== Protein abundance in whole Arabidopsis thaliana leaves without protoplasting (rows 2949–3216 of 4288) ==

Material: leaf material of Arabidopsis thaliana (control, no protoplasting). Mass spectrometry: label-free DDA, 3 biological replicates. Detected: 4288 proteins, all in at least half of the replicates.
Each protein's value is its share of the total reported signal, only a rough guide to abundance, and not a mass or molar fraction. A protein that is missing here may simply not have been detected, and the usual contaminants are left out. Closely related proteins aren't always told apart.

2949. PRS3 Ribose-phosphate pyrophosphokinase 3, chloroplastic [Q93Z66] | 16 ppm
2950. AT3G27160.1 Ribosomal protein S21 family protein | 16 ppm
2951. At4g31210 DNA topoisomerase, type IA, core [AT4G31210] | 16 ppm
2952. PER50 Peroxidase 50 [Q43731] | 16 ppm
2953. At5g19485 transferases [AT5G19485] | 16 ppm
2954. LPCAT1 Lysophospholipid acyltransferase 1 [F4IDU4] | 16 ppm
2955. ACH2 Acyl-CoA hydrolase 2 [F4HU51] | 16 ppm
2956. At5g48020 2-oxoglutarate (2OG) and Fe(II)-dependent oxygenase superfamily protein [AT5G48020] | 16 ppm
2957. FTIP3 FT-interacting protein 3 [Q9M2R0] | 16 ppm
2958. AGO2 Protein argonaute 2 [Q9SHF3] | 16 ppm
2959. At5g55610 unknown protein [AT5G55610] | 16 ppm
2960. At5g38830 Cysteine--tRNA ligase 2, cytoplasmic [B3LFA4] | 16 ppm
2961. At2g21270 ubiquitin fusion degradation 1 [AT2G21270] | 16 ppm
2962. PDIL5-1 Protein disulfide-isomerase 5-1 [Q8GYD1] | 15 ppm
2963. PUX1 Plant UBX domain-containing protein 1 [Q9LK22] | 15 ppm
2964. ZDP Polynucleotide 3'-phosphatase ZDP [Q84JE8] | 15 ppm
2965. ALEU Thiol protease aleurain [Q8H166] | 15 ppm
2966. RPL34C Large ribosomal subunit protein eL34x [Q9LJW6] | 15 ppm
2967. RFC3 Protein REGULATOR OF FATTY ACID COMPOSITION 3, chloroplastic [Q948R9] | 15 ppm
2968. PTAC6 PLASTID TRANSCRIPTIONALLY ACTIVE protein 6, chloroplastic [Q9XI19] | 15 ppm
2969. LIL3.2 Light-harvesting complex-like protein 3 isotype 2, chloroplastic [Q6NKS4] | 15 ppm
2970. At1g02150 Pentatricopeptide repeat-containing protein At1g02150 [Q8LPS6] | 15 ppm
2971. UBC7 Ubiquitin-conjugating enzyme E2 7 [Q42540] | 15 ppm
2972. At2g30170 Probable protein phosphatase 2C 26 [O64730] | 15 ppm
2973. At3g18240 Ribosomal protein S24/S35, mitochondrial [AT3G18240] | 15 ppm
2974. At5g21060 Glyceraldehyde-3-phosphate dehydrogenase-like family protein [AT5G21060] | 15 ppm
2975. CYP97C1 Carotene epsilon-monooxygenase, chloroplastic [Q6TBX7] | 15 ppm
2976. SUS3 Sucrose synthase 3 [Q9M111] | 15 ppm
2977. TRPA1 Tryptophan synthase alpha chain [O22765] | 15 ppm
2978. At1g18440 Peptidyl-tRNA hydrolase, chloroplastic [Q8GW64] | 15 ppm
2979. GSNAP Gamma-soluble NSF attachment protein [Q9SPE5] | 15 ppm
2980. FDC1 Ferredoxin C 1, chloroplastic [O23344] | 15 ppm
2981. At1g50380 Prolyl oligopeptidase family protein [AT1G50380] | 15 ppm
2982. I-2 Protein phosphatase inhibitor 2 [Q9LTK0] | 15 ppm
2983. At5g10460 Haloacid dehalogenase-like hydrolase (HAD) superfamily protein [AT5G10460] | 15 ppm
2984. At3g12370 Ribosomal protein L10 family protein [AT3G12370] | 15 ppm
2985. PEX14 Peroxisomal membrane protein PEX14 [Q9FXT6] | 15 ppm
2986. AT3G22950.1 ADP-ribosylation factor C1 | 15 ppm
2987. HIPP05 Heavy metal-associated isoprenylated plant protein 5 [Q9SJL2] | 15 ppm
2988. DPE1 4-alpha-glucanotransferase DPE1, chloroplastic/amyloplastic [Q9LV91] | 15 ppm
2989. ENODL13 Early nodulin-like protein 13 [Q8LC95] | 15 ppm
2990. UBC27 Ubiquitin-conjugating enzyme E2 27 [Q9FI61] | 15 ppm
2991. SSL10 Protein STRICTOSIDINE SYNTHASE-LIKE 10 [Q4V3D9] | 15 ppm
2992. SEC8 Exocyst complex component SEC8 [Q93YU5] | 15 ppm
2993. At1g71840 transducin family protein / WD-40 repeat family protein [AT1G71840] | 15 ppm
2994. AT1G27540.1 Protein of unknown function (DUF295) | 15 ppm
2995. RABA1A Ras-related protein RABA1a [P28185] | 15 ppm
2996. XERO2 Dehydrin Xero 2 [P42758] | 15 ppm
2997. SCD2 Coiled-coil domain-containing protein SCD2 [Q8RWD5] | 15 ppm
2998. At1g51160 SNARE-like superfamily protein [AT1G51160] | 15 ppm
2999. At2g07715 Nucleic acid-binding, OB-fold-like protein [AT2G07715] | 15 ppm
3000. At2g37500 Arginine biosynthesis bifunctional protein ArgJ, chloroplastic [Q9ZUR7] | 15 ppm
3001. VPS24-1 Vacuolar protein sorting-associated protein 24 homolog 1 [Q9FFB3] | 15 ppm
3002. At1g52600 Peptidase S24/S26A/S26B/S26C family protein [AT1G52600] | 15 ppm
3003. OVA2 Isoleucine--tRNA ligase, chloroplastic/mitochondrial [Q8RXK8] | 15 ppm
3004. At1g63610 unknown protein [AT1G63610] | 15 ppm
3005. CPN10-2 10 kDa chaperonin 2, chloroplastic [O80504] | 15 ppm
3006. EDD1 Glycine--tRNA ligase, chloroplastic/mitochondrial 2 [Q8L785] | 15 ppm
3007. MAP1A Methionine aminopeptidase 1A [Q9SLN5] | 15 ppm
3008. JMJ30 Lysine-specific demethylase JMJ30 [Q8RWR1] | 15 ppm
3009. THO3 THO complex subunit 3 [Q9FKT5] | 15 ppm
3010. At4g26370 antitermination NusB domain-containing protein [AT4G26370] | 15 ppm
3011. LAC17 Laccase-17 [Q9FJD5] | 15 ppm
3012. AT1G03110.1 Transducin/WD40 repeat-like superfamily protein | 15 ppm
3013. LIL3.1 Light-harvesting complex-like protein 3 isotype 1, chloroplastic [Q9SYX1] | 15 ppm
3014. FDC2 Ferredoxin C 2, chloroplastic [Q9C7Y4] | 15 ppm
3015. PME41 Probable pectinesterase/pectinesterase inhibitor 41 [Q8RXK7] | 15 ppm, found in 2 of 3
3016. At5g18200 ADP-glucose phosphorylase [Q9FK51] | 15 ppm
3017. At5g53860 embryo defective 2737 [AT5G53860] | 15 ppm
3018. NFS2 Cysteine desulfurase 1, chloroplastic [Q93WX6] | 15 ppm
3019. At3g62310 Probable pre-mRNA-splicing factor ATP-dependent RNA helicase DEAH2 [Q9LZQ9] | 15 ppm
3020. BIG Auxin transport protein BIG [Q9SRU2] | 15 ppm
3021. BOB1 Protein BOBBER 1 [Q9LV09] | 14 ppm
3022. PEL1 Protein PELOTA 1 [Q9ZT87] | 14 ppm
3023. YBEY Endoribonuclease YBEY, chloroplastic [Q8L5Z4] | 14 ppm
3024. PDIL2-2 Protein disulfide-isomerase like 2-2 [Q9MAU6] | 14 ppm
3025. AT3G23640.1 heteroglycan glucosidase 1 | 14 ppm
3026. At1g65020 FUNCTIONS IN: molecular_function unknown [AT1G65020] | 14 ppm
3027. At3g08780 unknown protein [AT3G08780] | 14 ppm
3028. STA1 Protein STABILIZED1 [Q9ZT71] | 14 ppm
3029. MRS2-11 Magnesium transporter MRS2-11, chloroplastic [Q058N4] | 14 ppm
3030. At4g15640 unknown protein [AT4G15640] | 14 ppm
3031. At5g46580 Pentatricopeptide repeat-containing protein At5g46580, chloroplastic [Q9LS25] | 14 ppm
3032. UGT89C1 Flavonol 7-O-rhamnosyltransferase [Q9LNE6] | 14 ppm
3033. At4g19060 Probable disease resistance protein At4g19060 [Q84WD3] | 14 ppm
3034. At1g69460 Transmembrane emp24 domain-containing protein p24delta10 [Q8VY92] | 14 ppm
3035. CSN1 COP9 signalosome complex subunit 1 [P45432] | 14 ppm
3036. At1g27030 unknown protein [AT1G27030] | 14 ppm
3037. SBT2.6 Subtilisin-like protease SBT2.6 [Q9SZV5] | 14 ppm
3038. AP5M AP-5 complex subunit mu [Q8W0Z6] | 14 ppm
3039. At1g10510 RNI-like superfamily protein [AT1G10510] | 14 ppm
3040. At1g09150 pseudouridine synthase and archaeosine transglycosylase (PUA) domain-containing protein [AT1G09150] | 14 ppm
3041. 4CL1 4-coumarate--CoA ligase 1 [Q42524] | 14 ppm
3042. At1g57770 FAD/NAD(P)-binding oxidoreductase family protein [AT1G57770] | 14 ppm
3043. MDH3 Malate dehydrogenase 3, cytoplasmic [Q9FJU0] | 14 ppm
3044. At4g11060 Single-stranded DNA-binding protein, mitochondrial [Q84J78] | 14 ppm
3045. RH8 DEAD-box ATP-dependent RNA helicase 8 [Q8RXK6] | 14 ppm
3046. At4g29680 Alkaline-phosphatase-like family protein [AT4G29680] | 14 ppm
3047. At2g33255 Haloacid dehalogenase-like hydrolase domain-containing protein At2g33255 [Q8RYE9] | 14 ppm
3048. ALAAT2 Alanine aminotransferase 2, mitochondrial [Q9LDV4] | 14 ppm
3049. PUX8 Plant UBX domain-containing protein 8 [F4JPR7] | 14 ppm
3050. PUX3 Plant UBX domain-containing protein 3 [Q9SUG6] | 14 ppm
3051. CUL1 Cullin-1 [Q94AH6] | 14 ppm
3052. SVR1 Putative ribosomal large subunit pseudouridine synthase SVR1, chloroplastic [Q8L960] | 14 ppm
3053. CYSD1 Bifunctional L-3-cyanoalanine synthase/cysteine synthase D1 [Q9S6Z7] | 14 ppm
3054. GSTF6 Glutathione S-transferase F6 [P42760] | 14 ppm
3055. FKBP17-2 Peptidyl-prolyl cis-trans isomerase FKBP17-2, chloroplastic [Q9LDY5] | 14 ppm
3056. PER59 Peroxidase 59 [Q39034] | 14 ppm
3057. HSR4 Protein HYPER-SENSITIVITY-RELATED 4 [Q8VZG2] | 14 ppm
3058. LEA14 Probable desiccation-related protein LEA14 [O03983] | 14 ppm
3059. BIG3 Brefeldin A-inhibited guanine nucleotide-exchange protein 3 [Q9LPC5] | 14 ppm
3060. MEE23 Monolignol oxidoreductase AtBBE-like 15 [O64743] | 14 ppm
3061. MAD1 Mitotic spindle checkpoint protein MAD1 [Q9LTY1] | 14 ppm
3062. CAR7 Protein C2-DOMAIN ABA-RELATED 7 [Q9SSL1] | 14 ppm
3063. ABC1 Protein ABC transporter 1, mitochondrial [Q9SBB2] | 14 ppm
3064. CSN5A COP9 signalosome complex subunit 5a [Q8LAZ7] | 14 ppm
3065. At5g66720 Probable protein phosphatase 2C 80 [Q9LVQ8] | 14 ppm
3066. XCT Protein XAP5 CIRCADIAN TIMEKEEPER [Q8H110] | 14 ppm
3067. KUA1 Transcription factor KUA1 [Q9LVS0] | 14 ppm
3068. SRC2 Protein SRC2 homolog [O04023] | 14 ppm
3069. At3g47000 Glycosyl hydrolase family protein [AT3G47000] | 14 ppm
3070. PDF1A Peptide deformylase 1A, chloroplastic/mitochondrial [Q9FV53] | 14 ppm
3071. At2g18770 P-loop containing nucleoside triphosphate hydrolases superfamily protein [AT2G18770] | 14 ppm
3072. JAL23 Jacalin-related lectin 23 [O80948] | 14 ppm
3073. AT2G26740.1 soluble epoxide hydrolase | 14 ppm
3074. CLPF Clp protease adapter protein ClpF, chloroplastic [Q67Y99] | 14 ppm
3075. ChiC Class V chitinase [O81862] | 14 ppm
3076. CYP71 Peptidyl-prolyl cis-trans isomerase CYP71 [Q8W4D0] | 14 ppm
3077. At1g33680 KH domain-containing protein [AT1G33680] | 14 ppm
3078. TON1A Protein TONNEAU 1a [Q9FQ25] | 14 ppm
3079. At1g72170 Domain of unknown function (DUF543) [AT1G72170] | 14 ppm
3080. HEMA1 Glutamyl-tRNA reductase 1, chloroplastic [P42804] | 14 ppm
3081. PER25 Peroxidase 25 [O80822] | 14 ppm
3082. GSTU26 Glutathione S-transferase U26 [Q9SHH8] | 14 ppm
3083. BAM2 Beta-amylase 2, chloroplastic [O65258] | 14 ppm
3084. MPK8 Mitogen-activated protein kinase 8 [Q9LM33] | 14 ppm
3085. At5g46420 16S rRNA processing protein RimM family [AT5G46420] | 14 ppm
3086. NFYC4 Nuclear transcription factor Y subunit C-4 [Q9FMV5] | 14 ppm
3087. NQR NADPH:quinone oxidoreductase [Q9LK88] | 14 ppm
3088. PSP Phosphoserine phosphatase, chloroplastic [O82796] | 14 ppm
3089. YAO U3 snoRNP-associated protein-like YAO [Q9M0V4] | 14 ppm
3090. PRP31 U4/U6 small nuclear ribonucleoprotein Prp31 homolog [Q8RXN6] | 14 ppm
3091. AT5G42070.1 unknown protein | 14 ppm
3092. PVA13 Vesicle-associated protein 1-3 [Q84WW5] | 14 ppm
3093. At1g31730 AP-4 complex subunit epsilon [Q8L7A9] | 14 ppm
3094. LACS2 Long chain acyl-CoA synthetase 2 [Q9XIA9] | 14 ppm
3095. PER3 Peroxidase 3 [O23044] | 14 ppm
3096. LIP2 Octanoyltransferase LIP2, mitochondrial [Q9SXP7] | 14 ppm
3097. FIB2 rRNA 2'-O-methyltransferase fibrillarin 2 [Q94AH9] | 14 ppm
3098. At5g49930 zinc knuckle (CCHC-type) family protein [AT5G49930] | 14 ppm
3099. PPD4 PsbP domain-containing protein 4, chloroplastic [O49292] | 14 ppm
3100. At2g19780 Leucine-rich repeat (LRR) family protein [AT2G19780] | 14 ppm
3101. RTNLB2 Reticulon-like protein B2 [Q9SUT9] | 14 ppm
3102. GRF11 14-3-3-like protein GF14 omicron [Q9S9Z8] | 14 ppm
3103. At4g33490 Eukaryotic aspartyl protease family protein [AT4G33490] | 13 ppm
3104. TMN8 Transmembrane 9 superfamily member 8 [F4KIB2] | 13 ppm
3105. RPN1B 26S proteasome non-ATPase regulatory subunit 2 homolog B [Q6XJG8] | 13 ppm
3106. AHP2 Histidine-containing phosphotransfer protein 2 [Q9ZNV8] | 13 ppm
3107. PAHX Phytanoyl-CoA dioxygenase [Q9ZVF6] | 13 ppm
3108. PATROL1 Protein unc-13 homolog [Q8RX56] | 13 ppm
3109. TOL9 TOM1-like protein 9 [Q8L860] | 13 ppm
3110. AGM1 Arabinogalactan O-methyltransferase 1 [Q9C7F9] | 13 ppm
3111. HISN5B Imidazoleglycerol-phosphate dehydratase 2, chloroplastic [O23346] | 13 ppm
3112. At5g08180 H/ACA ribonucleoprotein complex subunit 2-like protein [Q9LEY9] | 13 ppm
3113. RH5 DEAD-box ATP-dependent RNA helicase 5 [Q9C551] | 13 ppm
3114. At1g78860 EP1-like glycoprotein 4 [Q9ZVA5] | 13 ppm
3115. WDR26 WD repeat-containing protein 26 homolog [Q9FNN2] | 13 ppm
3116. At1g76020 Thioredoxin superfamily protein [AT1G76020] | 13 ppm
3117. AT1G25260.1 Ribosomal protein L10 family protein | 13 ppm
3118. NADP-ME4 NADP-dependent malic enzyme 4, chloroplastic [Q9CA83] | 13 ppm
3119. AL2 PHD finger protein ALFIN-LIKE 2 [Q9SRM4] | 13 ppm
3120. At5g51830 Probable fructokinase-7 [Q9FLH8] | 13 ppm
3121. RPS7 Small ribosomal subunit protein uS7m [P92557] | 13 ppm
3122. CBP20 Nuclear cap-binding protein subunit 2 [Q9XFD1] | 13 ppm
3123. At2g30880 Pleckstrin homology (PH) domain-containing protein [AT2G30880] | 13 ppm
3124. FCLY Farnesylcysteine lyase [P57681] | 13 ppm
3125. At4g26790 GDSL esterase/lipase At4g26790 [Q8VY93] | 13 ppm
3126. At4g09520 Cofactor-independent phosphoglycerate mutase [AT4G09520] | 13 ppm
3127. At1g05320 FUNCTIONS IN: molecular_function unknown [AT1G05320] | 13 ppm
3128. At4g39820 Tetratricopeptide repeat (TPR)-like superfamily protein [AT4G39820] | 13 ppm
3129. NAA10 N-terminal acetyltransferase A complex catalytic subunit NAA10 [Q9FKI4] | 13 ppm
3130. FREE1 Protein FREE1 [Q9ASS2] | 13 ppm
3131. BLUS1 Serine/threonine-protein kinase BLUS1 [O23304] | 13 ppm
3132. AXR4 Protein AUXIN RESPONSE 4 [Q9FZ33] | 13 ppm
3133. NOL Chlorophyll(ide) b reductase NOL, chloroplastic [Q8LEU3] | 13 ppm
3134. PME17 Probable pectinesterase/pectinesterase inhibitor 17 [O22149] | 13 ppm
3135. At2g20930 SNARE-like superfamily protein [AT2G20930] | 13 ppm
3136. At1g14620 decoy [AT1G14620] | 13 ppm
3137. TMN3 Transmembrane 9 superfamily member 3 [Q9ZPS7] | 13 ppm
3138. At5g61310 Probable cytochrome c oxidase subunit 5C-3 [Q9FLK2] | 13 ppm
3139. PNSB2 Photosynthetic NDH subunit of subcomplex B 2, chloroplastic [Q94AQ8] | 13 ppm
3140. NADP-ME3 NADP-dependent malic enzyme 3 [Q9XGZ0] | 13 ppm
3141. At3g47560 alpha/beta-Hydrolases superfamily protein [AT3G47560] | 13 ppm
3142. AT3G13200.1 Cwf15 / Cwc15 cell cycle control family protein | 13 ppm
3143. CAR10 Protein C2-DOMAIN ABA-RELATED 10 [Q9ZVF1] | 13 ppm
3144. UGT79B2 UDP-glycosyltransferase 79B2 [Q9T080] | 13 ppm
3145. NDT2 Nicotinamide adenine dinucleotide transporter 2, mitochondrial [Q8RWA5] | 13 ppm
3146. At5g39590 TLD-domain containing nucleolar protein [AT5G39590] | 13 ppm
3147. UGT72B2 UDP-glycosyltransferase 72B2 [Q8W4C2] | 13 ppm
3148. At1g54790 GDSL esterase/lipase At1g54790 [Q3ECP6] | 13 ppm
3149. LHCA5 Photosystem I chlorophyll a/b-binding protein 5, chloroplastic [Q9C639] | 13 ppm
3150. SPS2 Solanesyl diphosphate synthase 2, chloroplastic [Q76FS5] | 13 ppm
3151. At4g21660 proline-rich spliceosome-associated (PSP) family protein [AT4G21660] | 13 ppm
3152. At4g14360 Probable methyltransferase PMT3 [Q93YV7] | 13 ppm
3153. At5g14170 SWI/SNF complex component SNF12 homolog [Q9FMT4] | 13 ppm
3154. At5g39080 HXXXD-type acyl-transferase family protein [AT5G39080] | 13 ppm
3155. ETFA Electron transfer flavoprotein subunit alpha, mitochondrial [Q9C6I6] | 13 ppm
3156. CYTB5-B Cytochrome b5 isoform B [O48845] | 13 ppm
3157. At3g15680 Ran BP2/NZF zinc finger-like superfamily protein [AT3G15680] | 13 ppm
3158. WLIN2A LIM domain-containing protein WLIM2a [O04193] | 13 ppm
3159. GCD1 Small ribosomal subunit protein mS75 [Q9LVA9] | 13 ppm
3160. At3g55140 Pectin lyase-like superfamily protein [AT3G55140] | 13 ppm
3161. RABA1B Ras-related protein RABA1b [Q39222] | 13 ppm
3162. SYT5 Synaptotagmin-5 [Q8L706] | 13 ppm
3163. LIS U4/U6 small nuclear ribonucleoprotein PRP4-like protein [O22212] | 13 ppm
3164. CCT6B T-complex protein 1 subunit zeta 2 [Q8L7N0] | 13 ppm
3165. At3g44380 Late embryogenesis abundant (LEA) hydroxyproline-rich glycoprotein family [AT3G44380] | 13 ppm
3166. At1g79270 evolutionarily conserved C-terminal region 8 [AT1G79270] | 13 ppm
3167. XTH23 Probable xyloglucan endotransglucosylase/hydrolase protein 23 [Q38910] | 13 ppm
3168. At3g15290 3-hydroxyacyl-CoA dehydrogenase family protein [AT3G15290] | 13 ppm
3169. OMR1 Threonine dehydratase biosynthetic, chloroplastic [Q9ZSS6] | 13 ppm
3170. CPRD49 GDSL esterase/lipase CPRD49 [Q9SRM5] | 13 ppm
3171. PLA2-ALPHA Phospholipase A2-alpha [Q8S8N6] | 13 ppm
3172. CSE Caffeoylshikimate esterase [Q9C942] | 13 ppm
3173. PME22 Putative pectinesterase/pectinesterase inhibitor 22 [Q9M9W7] | 13 ppm
3174. SMT3 24-methylenesterol C-methyltransferase 3 [Q94JS4] | 13 ppm
3175. ATAB2 Protein TAB2 homolog, chloroplastic [Q9SFB3] | 13 ppm
3176. G6PD6 Glucose-6-phosphate 1-dehydrogenase 6, cytoplasmic [Q9FJI5] | 13 ppm
3177. CSLA2 Glucomannan 4-beta-mannosyltransferase 2 [Q9FNI7] | 12 ppm
3178. HIPL2 HIPL2 protein [Q94F08] | 12 ppm
3179. SAT3 Serine acetyltransferase 3, mitochondrial [Q39218] | 12 ppm
3180. At1g03030 P-loop containing nucleoside triphosphate hydrolases superfamily protein [AT1G03030] | 12 ppm
3181. At1g01730 unknown protein [AT1G01730] | 12 ppm
3182. At1g66100 Probable thionin-2.4 [Q9C8D6] | 12 ppm
3183. At1g05070 Protein of unknown function (DUF1068) [AT1G05070] | 12 ppm
3184. TYRAAT2 Arogenate dehydrogenase 2, chloroplastic [Q9LMR3] | 12 ppm
3185. CYP97A3 Protein LUTEIN DEFICIENT 5, chloroplastic [Q93VK5] | 12 ppm
3186. At4g12130 Putative transferase At4g12130, mitochondrial [Q8L733] | 12 ppm
3187. AATP2 ADP,ATP carrier protein 2, chloroplastic [P92935] | 12 ppm
3188. At1g52730 Transducin/WD40 repeat-like superfamily protein [AT1G52730] | 12 ppm
3189. AVPL1 Pyrophosphate-energized membrane proton pump 2 [Q56ZN6] | 12 ppm
3190. UBA2C UBP1-associated protein 2C [Q9LKA4] | 12 ppm
3191. KEG E3 ubiquitin-protein ligase KEG [Q9FY48] | 12 ppm
3192. ARAC5 Rac-like GTP-binding protein ARAC5 [Q38937] | 12 ppm
3193. KEA2 K(+) efflux antiporter 2, chloroplastic [O65272] | 12 ppm
3194. S-ACP-DES3 Stearoyl-[acyl-carrier-protein] 9-desaturase 3, chloroplastic [Q9LF05] | 12 ppm
3195. MIND1 Septum site-determining protein minD homolog, chloroplastic [Q9MBA2] | 12 ppm
3196. ISPE 4-diphosphocytidyl-2-C-methyl-D-erythritol kinase, chloroplastic [O81014] | 12 ppm
3197. At5g09390 CD2-binding protein-related [AT5G09390] | 12 ppm
3198. IQD28 Protein IQ-DOMAIN 28 [Q8GZ87] | 12 ppm
3199. ECI3 Enoyl-CoA delta isomerase 3 [O23300] | 12 ppm
3200. At1g29700 Metallo-hydrolase/oxidoreductase superfamily protein [AT1G29700] | 12 ppm
3201. TPR2 Topless-related protein 2 [Q9LRZ0] | 12 ppm
3202. F3H Naringenin,2-oxoglutarate 3-dioxygenase [Q9S818] | 12 ppm
3203. AT5G37360.1 unknown protein | 12 ppm
3204. At4g17860 Protein of Unknown Function (DUF239) [AT4G17860] | 12 ppm
3205. AXR1 NEDD8-activating enzyme E1 regulatory subunit AXR1 [P42744] | 12 ppm
3206. At2g22400 S-adenosyl-L-methionine-dependent methyltransferases superfamily protein [AT2G22400] | 12 ppm
3207. AT5G10330.1 histidinol phosphate aminotransferase 1 | 12 ppm
3208. GET3D ATPase GET3D, chloroplastic [Q6DYE4] | 12 ppm
3209. At3g01850 Aldolase-type TIM barrel family protein [AT3G01850] | 12 ppm
3210. PHT2-1 Inorganic phosphate transporter 2-1, chloroplastic [Q38954] | 12 ppm
3211. PIR Protein PIR [Q5S2C3] | 12 ppm
3212. At3g01980 NAD(P)-binding Rossmann-fold superfamily protein [AT3G01980] | 12 ppm
3213. AT5G16280.1 Tetratricopeptide repeat (TPR)-like superfamily protein | 12 ppm
3214. MORF5 Multiple organellar RNA editing factor 5, chloroplastic/mitochondrial [Q9C7Y2] | 12 ppm
3215. ETFQO Electron transfer flavoprotein-ubiquinone oxidoreductase, mitochondrial [O22854] | 12 ppm
3216. PNSL4 Photosynthetic NDH subunit of lumenal location 4, chloroplastic [Q9SCY3] | 12 ppm